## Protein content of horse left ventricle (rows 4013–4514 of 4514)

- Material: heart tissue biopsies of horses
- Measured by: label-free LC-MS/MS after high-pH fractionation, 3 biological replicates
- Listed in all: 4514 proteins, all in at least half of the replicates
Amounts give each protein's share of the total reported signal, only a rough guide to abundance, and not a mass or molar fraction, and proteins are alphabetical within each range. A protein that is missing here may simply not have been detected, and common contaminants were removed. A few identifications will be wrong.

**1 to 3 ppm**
Gene,Name
ABAT,4-aminobutyrate aminotransferase
ABCA6,"ATP-binding cassette, sub-family A (ABC1), member 6"
ACSL3,acyl-CoA synthetase long-chain family member 3
ACSL6,acyl-CoA synthetase long-chain family member 6
ADD2,adducin 2 (beta)
ADGRL2,latrophilin-2 precursor
ADPRM,"ADP-ribose/CDP-alcohol diphosphatase, manganese-dependent"
AGFG2,ArfGAP with FG repeats 2
AIF1,allograft inflammatory factor 1
AKTIP,AKT interacting protein
ALG11,"ALG11, alpha-1,2-mannosyltransferase"
ALG14,"ALG14, UDP-N-acetylglucosaminyltransferase subunit"
AMPD2,adenosine monophosphate deaminase 2
AMPH,amphiphysin
ANKZF1,ankyrin repeat and zinc finger domain containing 1
ANXA8L1,Annexin
AP1S2,"adaptor-related protein complex 1, sigma 2 subunit"
AP3S1,"adaptor-related protein complex 3, sigma 1 subunit"
AP3S2,"adaptor-related protein complex 3, sigma 2 subunit"
AP4B1,"adaptor-related protein complex 4, beta 1 subunit"
APOM,apolipoprotein M
ARAF,"A-Raf proto-oncogene, serine/threonine kinase"
ARFGEF2,ADP-ribosylation factor guanine nucleotide-exchange factor 2 (brefeldin A-inhibited)
ARHGAP31,Rho GTPase activating protein 31
ARL8A,ADP-ribosylation factor-like 8A
ARMC8,armadillo repeat containing 8
ASPA,aspartoacylase
ATP1B2,"ATPase, Na+/K+ transporting, beta 2 polypeptide"
BNIP3L,BCL2/adenovirus E1B 19kDa interacting protein 3-like
BOD1L1,biorientation of chromosomes in cell division 1-like 1
BORCS5,"loss of heterozygosity, 12, chromosomal region 1"
BTNL9,butyrophilin-like 9
C10orf76,chromosome 10 open reading frame 76
C16orf58,chromosome 16 open reading frame 58
C18orf25,chromosome 18 open reading frame 25
C18orf8,chromosome 18 open reading frame 8
C1orf27,chromosome 1 open reading frame 27
C1R,"complement component 1, r subcomponent"
C6,complement component 6
C6orf108,2-deoxynucleoside 5-phosphate N-hydrolase 1
C8G,"complement component 8, gamma polypeptide"
C8orf33,chromosome 8 open reading frame 33
C8orf37,chromosome 8 open reading frame 37
CAB39L,calcium binding protein 39-like
CADM3,cell adhesion molecule 3
CAMK2A,calcium/calmodulin-dependent protein kinase II alpha
CAMKMT,calmodulin-lysine N-methyltransferase
CASC4,cancer susceptibility candidate 4
CBX5,Chromobox protein-like protein 5-like protein
CCDC12,coiled-coil domain containing 12
CCDC28A,coiled-coil domain containing 28A
CCDC88A,coiled-coil domain containing 88A
CD99L2,CD99 molecule-like 2
CDC42EP4,CDC42 effector protein (Rho GTPase binding) 4
CDC73,cell division cycle 73
CDK17,cyclin-dependent kinase 17
CDK5RAP1,CDK5 regulatory subunit associated protein 1
CDK6,cyclin-dependent kinase 6
CDK9,cyclin-dependent kinase 9
CDKN1B,"cyclin-dependent kinase inhibitor 1B (p27, Kip1)"
CDKN2AIP,Uncharacterized protein
CHM,choroideremia (Rab escort protein 1)
CLEC16A,"C-type lectin domain family 16, member A"
CLIP2,CAP-GLY domain containing linker protein 2
CLPTM1L,CLPTM1-like
CNOT3,"CCR4-NOT transcription complex, subunit 3"
CNOT9,RCD1 required for cell differentiation1 homolog (S. pombe)
CNPY4,canopy FGF signaling regulator 4
COL1A1,"collagen, type I, alpha 1"
COL1A2,"collagen, type I, alpha 2"
COL21A1,"collagen, type XXI, alpha 1"
COL3A1,"collagen, type III, alpha 1"
COL4A1,"collagen, type IV, alpha 1"
COL4A3BP,"collagen, type IV, alpha 3 (Goodpasture antigen) binding protein"
COMMD6,COMM domain containing 6
CPSF3,"cleavage and polyadenylation specific factor 3, 73kDa"
CRADD,CASP2 and RIPK1 domain containing adaptor with death domain
CREB1,Uncharacterized protein
CROT,carnitine O-octanoyltransferase
CSTF1,"cleavage stimulation factor, 3 pre-RNA, subunit 1, 50kDa"
CTNNBIP1,"catenin, beta interacting protein 1"
CYTH1,cytohesin 1
DAB2IP,DAB2 interacting protein
DDC,dopa decarboxylase (aromatic L-amino acid decarboxylase)
DDX28,DEAD (Asp-Glu-Ala-Asp) box polypeptide 28
DDX58,DEAD (Asp-Glu-Ala-Asp) box polypeptide 58
DEPTOR,DEP domain containing MTOR-interacting protein
DGKA,"diacylglycerol kinase, alpha 80kDa"
DHRS13,dehydrogenase/reductase (SDR family) member 13
DIS3,DIS3 exosome endoribonuclease and 3-5 exoribonuclease
DKK3,dickkopf WNT signaling pathway inhibitor 3
DMTN,dematin actin binding protein
DMXL1,Dmx-like 1
DNAJB14,"DnaJ (Hsp40) homolog, subfamily B, member 14"
DNAJC9,"DnaJ (Hsp40) homolog, subfamily C, member 9"
DPCD,deleted in primary ciliary dyskinesia homolog (mouse)
DTD2,Uncharacterized protein
DTNBP1,dystrobrevin binding protein 1
DUSP27,dual specificity phosphatase 27 (putative)
DYNLL1,"dynein, light chain, LC8-type 1"
EFR3B,EFR3 homolog B (S. cerevisiae)
EGFR,epidermal growth factor receptor
EIF1AD,eukaryotic translation initiation factor 1A domain containing
EIF2C3,argonaute RISC catalytic component 3
EIF4EBP1,eukaryotic translation initiation factor 4E binding protein 1
ELP3,elongator acetyltransferase complex subunit 3
EML3,echinoderm microtubule associated protein like 3
ENSECAG00000001747,Uncharacterized protein
ENSECAG00000002337,Uncharacterized protein
ENSECAG00000008805,Uncharacterized protein
ENSECAG00000012973,Coronin
ENSECAG00000015215,Uncharacterized protein
ENSECAG00000015487,lymphocyte-specific protein 1
ENSECAG00000017324,Uncharacterized protein
ENSECAG00000018562,Biogenesis of lysosome-related organelles complex 1 subunit 6
ENSECAG00000020905,Uncharacterized protein
EPM2A,"epilepsy, progressive myoclonus type 2A, Lafora disease (laforin)"
ERAL1,Era-like 12S mitochondrial rRNA chaperone 1
ERGIC2,ERGIC and golgi 2
FAM122A,family with sequence similarity 122A
FAM126A,"family with sequence similarity 126, member A"
FAM160A1,"family with sequence similarity 160, member A1"
FAM180B,"family with sequence similarity 180, member B"
FAM208A,"family with sequence similarity 208, member A"
FAM32A,"family with sequence similarity 32, member A"
FASTKD2,FAST kinase domains 2
FBP2,"fructose-1,6-bisphosphatase 2"
FBXW10,Uncharacterized protein
FES,"FES proto-oncogene, tyrosine kinase"
FHOD1,formin homology 2 domain containing 1
FNBP1,formin binding protein 1
FRYL,FRY-like
GAB2,Uncharacterized protein
GABPA,"GA binding protein transcription factor, alpha subunit 60kDa"
GALK2,galactokinase 2
GAS7,growth arrest-specific 7
GGACT,gamma-glutamylamine cyclotransferase
GID8,GID complex subunit 8
GMFG,"glia maturation factor, gamma"
GNAI3,"guanine nucleotide binding protein (G protein), alpha inhibiting activity polypeptide 3"
GOLGA1,golgin A1
GORASP1,"golgi reassembly stacking protein 1, 65kDa"
GPN1,GPN-loop GTPase 1
GRIPAP1,GRIP1 associated protein 1
GRWD1,glutamate-rich WD repeat containing 1
GTF2F2,"general transcription factor IIF, polypeptide 2, 30kDa"
GTPBP1,GTP binding protein 1
GUCY1A3,"guanylate cyclase 1, soluble, alpha 3"
GULP1,"GULP, engulfment adaptor PTB domain containing 1"
GXYLT1,glucoside xylosyltransferase 1
HAT1,histone acetyltransferase 1
HDDC2,HD domain containing 2
HEATR6,HEAT repeat containing 6
HERC1,HECT and RLD domain containing E3 ubiquitin protein ligase family member 1
HEXB,hexosaminidase B (beta polypeptide)
HEXIM1,hexamethylene bis-acetamide inducible 1
HMCN2,Uncharacterized protein
HMGN3,high mobility group nucleosomal binding domain 3
HSDL1,hydroxysteroid dehydrogenase like 1
HTT,huntingtin
IKBKG,"inhibitor of kappa light polypeptide gene enhancer in B-cells, kinase gamma"
IMPACT,impact RWD domain protein
IMPDH1,IMP (inosine 5-monophosphate) dehydrogenase 1
IPO4,importin 4
IRF2BPL,interferon regulatory factor 2 binding protein-like
ISG15,ISG15 ubiquitin-like modifier
ISLR,immunoglobulin superfamily containing leucine-rich repeat
ITGA3,"integrin, alpha 3 (antigen CD49C, alpha 3 subunit of VLA-3 receptor)"
JAM3,junctional adhesion molecule 3
JMJD6,jumonji domain containing 6
KANK2,KN motif and ankyrin repeat domains 2
KIAA0754,Uncharacterized protein
KIAA1191,
KIF3A,kinesin family member 3A
KLHDC4,kelch domain containing 4
LARP6,"La ribonucleoprotein domain family, member 6"
LATS1,large tumor suppressor kinase 1
LBH,limb bud and heart development
LDAH,chromosome 2 open reading frame 43
LEMD2,LEM domain containing 2
LLGL1,lethal giant larvae homolog 1 (Drosophila)
LPAR1,lysophosphatidic acid receptor 1
LPIN1,lipin 1
LRCH3,leucine-rich repeats and calponin homology (CH) domain containing 3
LSM14B,"LSM14B, SCD6 homolog B (S. cerevisiae)"
LSMEM1,leucine-rich single-pass membrane protein 1
LSMEM2,leucine-rich single-pass membrane protein 2
LYRM2,LYR motif-containing protein 2-like protein
LYSMD1,"LysM, putative peptidoglycan-binding, domain containing 1"
MAP2K6,mitogen-activated protein kinase kinase 6
MAP4K4,mitogen-activated protein kinase kinase kinase kinase 4
MAPK8,mitogen-activated protein kinase 8
MAPK8IP3,mitogen-activated protein kinase 8 interacting protein 3
MARK2,MAP/microtubule affinity-regulating kinase 2
MAST2,microtubule associated serine/threonine kinase 2
MBD3,methyl-CpG binding domain protein 3
MED29,mediator complex subunit 29
METAP1,methionyl aminopeptidase 1
METTL16,methyltransferase like 16
MICU3,"mitochondrial calcium uptake family, member 3"
MID1,midline 1
MIOS,"missing oocyte, meiosis regulator, homolog (Drosophila)"
MME,membrane metallo-endopeptidase
MON1A,MON1 secretory trafficking family member A
MORC2,MORC family CW-type zinc finger 2
MPZ,"Equus caballus myelin protein zero (MPZ), mRNA."
MPZL1,myelin protein zero-like 1
MRM2,FtsJ RNA methyltransferase homolog 2 (E. coli)
MSH2,mutS homolog 2
MSRB1,"Equus caballus methionine sulfoxide reductase B1 (SEPX1), mRNA."
MTERF2,"Equus caballus MTERF domain containing 3 (MTERFD3), mRNA."
MVK,mevalonate kinase
N4BP1,NEDD4 binding protein 1
NAA20,"N(alpha)-acetyltransferase 20, NatB catalytic subunit"
NADSYN1,NAD synthetase 1
NCOA2,nuclear receptor coactivator 2
NCOA5,nuclear receptor coactivator 5
NDE1,nudE neurodevelopment protein 1
NDUFA4L2,"NADH dehydrogenase (ubiquinone) 1 alpha subcomplex, 4-like 2"
NEDD4L,"neural precursor cell expressed, developmentally down-regulated 4-like, E3 ubiquitin protein ligase"
NEFL,"neurofilament, light polypeptide"
NF1,neurofibromin 1
NFATC1,"nuclear factor of activated T-cells, cytoplasmic, calcineurin-dependent 1"
NFIC,nuclear factor I/C (CCAAT-binding transcription factor)
NFYC,"nuclear transcription factor Y, gamma"
NGLY1,N-glycanase 1
NKIRAS2,NFKB inhibitor interacting Ras-like 2
NME4,NME/NM23 nucleoside diphosphate kinase 4
NOP10,H/ACA ribonucleoprotein complex subunit-like protein
NOS3,Nitric oxide synthase
NT5C3B,"5-nucleotidase, cytosolic IIIB"
NTMT1,N-terminal Xaa-Pro-Lys N-methyltransferase 1
NUDT15,nudix (nucleoside diphosphate linked moiety X)-type motif 15
OGFR,opioid growth factor receptor
OLFML3,olfactomedin-like 3
OVCA2,ovarian tumor suppressor candidate 2
OXNAD1,oxidoreductase NAD-binding domain containing 1
P3H1,leucine proline-enriched proteoglycan (leprecan) 1
PAFAH2,"platelet-activating factor acetylhydrolase 2, 40kDa"
PAK4,p21 protein (Cdc42/Rac)-activated kinase 4
PAPSS1,3-phosphoadenosine 5-phosphosulfate synthase 1
PARP16,"poly (ADP-ribose) polymerase family, member 16"
PC,Pyruvate carboxylase
PCMTD1,protein-L-isoaspartate (D-aspartate) O-methyltransferase domain containing 1
PCMTD2,protein-L-isoaspartate (D-aspartate) O-methyltransferase domain containing 2
PCOLCE,procollagen C-endopeptidase enhancer
PDE1B,"phosphodiesterase 1B, calmodulin-dependent"
PDSS2,"prenyl (decaprenyl) diphosphate synthase, subunit 2"
PGS1,phosphatidylglycerophosphate synthase 1
PHKG2,"phosphorylase kinase, gamma 2 (testis)"
PIK3R4,Uncharacterized protein
PIP4K2A,"phosphatidylinositol-5-phosphate 4-kinase, type II, alpha"
PLCD3,"phospholipase C, delta 3"
PLEKHA5,"pleckstrin homology domain containing, family A member 5"
PLEKHM2,"pleckstrin homology domain containing, family M (with RUN domain) member 2"
PLIN1,perilipin 1
PLRG1,pleiotropic regulator 1
POLDIP3,"polymerase (DNA-directed), delta interacting protein 3"
POLR2F,polymerase (RNA) II (DNA directed) polypeptide F
POLR2G,polymerase (RNA) II (DNA directed) polypeptide G
POLR2H,polymerase (RNA) II (DNA directed) polypeptide H
POLR2J,"polymerase (RNA) II (DNA directed) polypeptide J, 13.3kDa"
PPFIA1,"protein tyrosine phosphatase, receptor type, f polypeptide (PTPRF), interacting protein (liprin), alpha 1"
PPIP5K1,diphosphoinositol pentakisphosphate kinase 1
PPP1R11,"protein phosphatase 1, regulatory (inhibitor) subunit 11"
PPP1R3F,"protein phosphatase 1, regulatory subunit 3F"
PPP1R8,"protein phosphatase 1, regulatory subunit 8"
PPP4R1,"protein phosphatase 4, regulatory subunit 1"
PPP6R1,"protein phosphatase 6, regulatory subunit 1"
PQBP1,polyglutamine binding protein 1
PRPF4B,pre-mRNA processing factor 4B
PRRC1,proline-rich coiled-coil 1
PTPRA,"protein tyrosine phosphatase, receptor type, A"
PUM2,pumilio RNA-binding family member 2
PYCARD,Uncharacterized protein
RAB29,"RAB29, member RAS oncogene family"
RAB33B,"RAB33B, member RAS oncogene family"
RAB3D,"RAB3D, member RAS oncogene family"
RAB4A,"RAB4A, member RAS oncogene family"
RAC2,"ras-related C3 botulinum toxin substrate 2 (rho family, small GTP binding protein Rac2)"
RAD21,Uncharacterized protein
RAF1,Uncharacterized protein
RASA1,Uncharacterized protein
RAVER1,"ribonucleoprotein, PTB-binding 1"
RBCK1,RanBP-type and C3HC4-type zinc finger containing 1
RBFA,ribosome binding factor A (putative)
RBKS,ribokinase
RBM12B,RNA binding motif protein 12B
RBM14,RNA binding motif protein 14
RBM15,RNA binding motif protein 15
RBM22,RNA binding motif protein 22
RBM24,RNA binding motif protein 24
RCHY1,"ring finger and CHY zinc finger domain containing 1, E3 ubiquitin protein ligase"
REEP1,receptor accessory protein 1
RIC3,RIC3 acetylcholine receptor chaperone
RING1,ring finger protein 1
RIPK1,receptor (TNFRSF)-interacting serine-threonine kinase 1
RMDN2,regulator of microtubule dynamics 2
RNF146,ring finger protein 146
RNF181,ring finger protein 181
RNF185,ring finger protein 185
RNF207,ring finger protein 207
RNF31,Uncharacterized protein
RPA3,"replication protein A3, 14kDa"
RPS6KB2,"ribosomal protein S6 kinase, 70kDa, polypeptide 2"
RTF1,"Rtf1, Paf1/RNA polymerase II complex component, homolog (S. cerevisiae)"
RUFY2,RUN and FYVE domain containing 2
S100A6,"Equus caballus S100 calcium binding protein A6 (S100A6), mRNA."
SAP18,"Sin3A-associated protein, 18kDa"
SAYSD1,SAYSVFN motif domain containing 1
SBF2,SET binding factor 2
SCPEP1,serine carboxypeptidase 1
SCYL1,SCY1-like 1 (S. cerevisiae)
SDC4,syndecan 4
SDF2L1,stromal cell-derived factor 2-like 1
SEC24B,SEC24 family member B
SEC24D,SEC24 family member D
SEH1L,SEH1-like (S. cerevisiae)
SERPINE2,"serpin peptidase inhibitor, clade E (nexin, plasminogen activator inhibitor type 1), member 2"
SH3PXD2A,SH3 and PX domains 2A
SHD,Src homology 2 domain containing transforming protein D
SIKE1,suppressor of IKBKE 1
SIPA1,signal-induced proliferation-associated 1
SKIV2L2,superkiller viralicidic activity 2-like 2 (S. cerevisiae)
SLC4A3,"solute carrier family 4 (anion exchanger), member 3"
SLC7A6OS,"solute carrier family 7, member 6 opposite strand"
SLC9A3R1,"solute carrier family 9, subfamily A (NHE3, cation proton antiporter 3), member 3 regulator 1"
SMARCA2,"SWI/SNF related, matrix associated, actin dependent regulator of chromatin, subfamily a, member 2"
SMARCA5,"SWI/SNF related, matrix associated, actin dependent regulator of chromatin, subfamily a, member 5"
SMC1A,structural maintenance of chromosomes 1A
SMCR8,"Smith-Magenis syndrome chromosome region, candidate 8"
SNAP91,"synaptosomal-associated protein, 91kDa"
SNX15,sorting nexin 15
SORBS3,sorbin and SH3 domain containing 3
SPATA2,spermatogenesis associated 2
SRF,serum response factor (c-fos serum response element-binding transcription factor)
SSRP1,structure specific recognition protein 1
SUMF2,sulfatase modifying factor 2
SYNC,"syncoilin, intermediate filament protein"
TAOK3,TAO kinase 3
TBC1D23,"TBC1 domain family, member 23"
TBL1X,Uncharacterized protein
TBL1XR1,transducin (beta)-like 1 X-linked receptor 1
TBL2,transducin (beta)-like 2
TCF25,transcription factor 25 (basic helix-loop-helix)
TCOF1,Treacher Collins-Franceschetti syndrome 1
TENM2,Uncharacterized protein
TES,testis derived transcript (3 LIM domains)
THOC7,Uncharacterized protein
TIMP2,TIMP metallopeptidase inhibitor 2
TM9SF2,transmembrane 9 superfamily member 2
TMBIM6,Bax inhibitor 1-like protein
TMCC1,Uncharacterized protein
TMEM106B,transmembrane protein 106B
TMEM186,transmembrane protein 186
TMEM242,transmembrane protein 242
TMEM41B,transmembrane protein 41B
TMEM55B,transmembrane protein 55B
TMEM57,transmembrane protein 57
TMEM87A,transmembrane protein 87A
TMTC3,transmembrane and tetratricopeptide repeat containing 3
TNRC6B,trinucleotide repeat containing 6B
TOP2B,topoisomerase (DNA) II beta 180kDa
TPH2,tyrosine hydroxylase
TPK1,thiamin pyrophosphokinase 1
TRADD,TNFRSF1A-associated via death domain
TRAF6,"TNF receptor-associated factor 6, E3 ubiquitin protein ligase"
TRAPPC11,trafficking protein particle complex 11
TRAPPC4,trafficking protein particle complex 4
TRAPPC9,trafficking protein particle complex 9
TRIM3,tripartite motif containing 3
TRMT1L,tRNA methyltransferase 1 homolog (S. cerevisiae)-like
TRMT5,tRNA methyltransferase 5
TRMT61B,tRNA methyltransferase 61 homolog B (S. cerevisiae)
TRPT1,tRNA phosphotransferase 1
TSC22D3,"TSC22 domain family, member 3"
TSSC4,tumor suppressing subtransferable candidate 4
TTC5,tetratricopeptide repeat domain 5
TWF1,twinfilin actin-binding protein 1
TXNRD3,Uncharacterized protein
UBAC2,UBA domain containing 2
UBE2G2,ubiquitin-conjugating enzyme E2G 2
UBE4B,ubiquitination factor E4B
UBL7,ubiquitin-like 7
UBTF,"upstream binding transcription factor, RNA polymerase I"
UBXN2B,UBX domain protein 2B
UHRF1BP1,UHRF1 binding protein 1
ULK3,unc-51 like kinase 3
UNC45A,unc-45 homolog A (C. elegans)
UPF3B,UPF3 regulator of nonsense transcripts homolog B (yeast)
USP20,ubiquitin specific peptidase 20
VAMP5,vesicle-associated membrane protein 5
VIPAS39,"VPS33B interacting protein, apical-basolateral polarity regulator, spe-39 homolog"
VPS50,coiled-coil domain containing 132
VPS53,vacuolar protein sorting 53 homolog (S. cerevisiae)
WASF3,"WAS protein family, member 3"
WASHC4,
WBP4,WW domain binding protein 4
WDR47,WD repeat domain 47
WDR5,WD repeat domain 5
WDR91,WD repeat domain 91
WDTC1,WD and tetratricopeptide repeats 1
WIPI2,"WD repeat domain, phosphoinositide interacting 2"
WRB,tryptophan rich basic protein
XRCC1,X-ray repair complementing defective repair in Chinese hamster cells 1
XRCC5,X-ray repair complementing defective repair in Chinese hamster cells 5 (double-strand-break rejoining)
XRN1,5-3 exoribonuclease 1
XRN2,5-3 exoribonuclease 2
YTHDC2,YTH domain containing 2
ZBTB20,zinc finger and BTB domain containing 20
ZC3H7A,zinc finger CCCH-type containing 7A
ZNF330,zinc finger protein 330
ZNF622,zinc finger protein 622
ZNF638,zinc finger protein 638

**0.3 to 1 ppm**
Gene name,Protein
AHCY,adenosylhomocysteinase
AQR,aquarius intron-binding spliceosomal factor
ARAP1,"ArfGAP with RhoGAP domain, ankyrin repeat and PH domain 1"
ARHGEF15,Rho guanine nucleotide exchange factor (GEF) 15
CD163,CD163 molecule
CDH6,"cadherin 6, type 2, K-cadherin (fetal kidney)"
CFAP20,cilia and flagella associated protein 20
CLCN4,"chloride channel, voltage-sensitive 4"
CRABP1,cellular retinoic acid binding protein 1
CRTC1,CREB regulated transcription coactivator 1
CSTF2T,"cleavage stimulation factor, 3 pre-RNA, subunit 2, 64kDa, tau variant"
DDX50,DEAD (Asp-Glu-Ala-Asp) box polypeptide 50
DNASE2,"deoxyribonuclease II, lysosomal"
DPAGT1,dolichyl-phosphate (UDP-N-acetylglucosamine) N-acetylglucosaminephosphotransferase 1 (GlcNAc-1-P transferase)
DPYSL5,dihydropyrimidinase-like 5
EHBP1,EH domain binding protein 1
ELP5,elongator acetyltransferase complex subunit 5
ENSECAG00000003998,Uncharacterized protein
ENSECAG00000014674,Uncharacterized protein
ENSECAG00000021784,Uncharacterized protein
ENSECAG00000024481,Uncharacterized protein
FAM91A1,"family with sequence similarity 91, member A1"
FBLIM1,filamin binding LIM protein 1
FIP1L1,factor interacting with PAPOLA and CPSF1
GBA3,"glucosidase, beta, acid 3 (gene/pseudogene)"
GPKOW,G patch domain and KOW motifs
GPR157,G protein-coupled receptor 157
GVIN1,Uncharacterized protein
HSPA13,"heat shock protein 70kDa family, member 13"
HSPA4L,heat shock 70kDa protein 4-like
INSR,insulin receptor
IPO13,importin 13
KCNQ1,"potassium voltage-gated channel, KQT-like subfamily, member 1"
LCAT,lecithin-cholesterol acyltransferase
LPCAT1,lysophosphatidylcholine acyltransferase 1
LRRFIP2,leucine rich repeat (in FLII) interacting protein 2
MAP3K7,mitogen-activated protein kinase kinase kinase 7
MAP4K3,mitogen-activated protein kinase kinase kinase kinase 3
MAP4K5,mitogen-activated protein kinase kinase kinase kinase 5
MFAP1,Microfibrillar-associated protein 1-like protein
MIER1,"mesoderm induction early response 1, transcriptional regulator"
MKL2,MKL/myocardin-like 2
MLH1,mutL homolog 1
MTFMT,mitochondrial methionyl-tRNA formyltransferase
MTMR3,myotubularin related protein 3
MXRA5,matrix-remodelling associated 5
MYEF2,myelin expression factor 2
NACAD,NAC alpha domain containing
NCBP3,chromosome 17 open reading frame 85
NEDD1,"neural precursor cell expressed, developmentally down-regulated 1"
NEO1,neogenin 1
NMD3,NMD3 ribosome export adaptor
NRCAM,neuronal cell adhesion molecule
PARD3,par-3 family cell polarity regulator
PDCL,phosducin-like
PDE2A,"phosphodiesterase 2A, cGMP-stimulated"
PELP1,"proline, glutamate and leucine rich protein 1"
PES1,pescadillo ribosomal biogenesis factor 1
PJA2,"praja ring finger 2, E3 ubiquitin protein ligase"
PLCG2,"phospholipase C, gamma 2 (phosphatidylinositol-specific)"
POGZ,pogo transposable element with ZNF domain
POLB,"polymerase (DNA directed), beta"
PPWD1,peptidylprolyl isomerase domain and WD repeat containing 1
PRKCD,"protein kinase C, delta"
PRMT3,protein arginine methyltransferase 3
PRUNE2,prune homolog 2 (Drosophila)
PTK7,protein tyrosine kinase 7
RAB3IP,Uncharacterized protein
RCAN1,regulator of calcineurin 1
RHBDF1,rhomboid 5 homolog 1 (Drosophila)
RIOX2,MYC induced nuclear antigen
RNASEH1,ribonuclease H1
RNF2,ring finger protein 2
SERINC1,serine incorporator 1
SESN1,sestrin 1
SFXN1,sideroflexin 1
SGTB,"small glutamine-rich tetratricopeptide repeat (TPR)-containing, beta"
SMPD1,"sphingomyelin phosphodiesterase 1, acid lysosomal"
SOS2,son of sevenless homolog 2 (Drosophila)
TRIM36,tripartite motif containing 36
TRIR,chromosome 19 open reading frame 43
UCK1,uridine-cytidine kinase 1
UEVLD,UEV and lactate/malate dehyrogenase domains
USP48,ubiquitin specific peptidase 48
WDR81,WD repeat domain 81
WIPF2,"WAS/WASL interacting protein family, member 2"
ZC3H11A,zinc finger CCCH-type containing 11A
ZFYVE21,"zinc finger, FYVE domain containing 21"